Xenopus tropicalis pdxdc1 Pyridoxal-dependent decarboxylase domain containing 1 [A0A6I8QZT1]

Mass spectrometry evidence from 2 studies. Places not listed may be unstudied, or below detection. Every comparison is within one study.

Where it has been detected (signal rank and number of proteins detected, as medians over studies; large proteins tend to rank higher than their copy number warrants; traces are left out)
toe tip [#1300 of 2300 (1 study)]
back skin [#1300 of 2100 (1 study)]
toe tip with claw [#1400 of 2100 (1 study)]

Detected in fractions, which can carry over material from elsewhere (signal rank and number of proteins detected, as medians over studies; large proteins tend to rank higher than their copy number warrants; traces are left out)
skin, stratum corneum [#170 of 1200 (1 study)]